Mycolicibacterium smegmatis prfB (Peptide chain release factor 2)

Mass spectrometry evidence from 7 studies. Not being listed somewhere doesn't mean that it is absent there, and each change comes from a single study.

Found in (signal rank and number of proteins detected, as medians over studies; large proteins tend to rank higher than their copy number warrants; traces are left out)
cultured cells [no. 330 of 3200 (6 studies, 180 to 810)]

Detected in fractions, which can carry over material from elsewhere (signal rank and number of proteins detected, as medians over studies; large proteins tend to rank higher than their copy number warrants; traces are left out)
cultured cells, soluble fraction [no. 190 of 1600 (1 study)]
cultured cells, ribosomes [no. 860 of 3100 (1 study)]